16 kDa phloem protein 1 (PP16-1), Arabidopsis thaliana [Q9M2T2]

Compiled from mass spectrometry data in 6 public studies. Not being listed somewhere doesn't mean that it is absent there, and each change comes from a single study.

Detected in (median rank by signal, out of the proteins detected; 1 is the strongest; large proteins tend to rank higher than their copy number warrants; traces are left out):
seedling: rank 3500 of 5500 (2 studies, 2800 to 4100)
seed: rank 4700 of 7800 (1 study)

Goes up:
ciaf1-1 mutant vs wild type Col-0 — leaves of mature rosette of Arabidopsis thaliana — 1.4× (n=2)
72 h white light vs 0 h (etiolated) — whole seedlings of Arabidopsis thaliana Col-0 grown 3 days in the dark — 2.1× (n=3)
96 h white light vs 0 h (etiolated) — whole seedlings of Arabidopsis thaliana Col-0 grown 3 days in the dark — 2.9× (n=3)
nitrogen starvation vs control with nitrogen, in atg5 knockout — Arabidopsis thaliana plants — 3.3× (n=4)
nitrogen starvation vs control with nitrogen, in atg7 knockout — Arabidopsis thaliana plants — 2.7× (n=4)
nitrogen starvation vs control with nitrogen, in atg8 nine-gene mutant — Arabidopsis thaliana plants — 3.2× (n=4)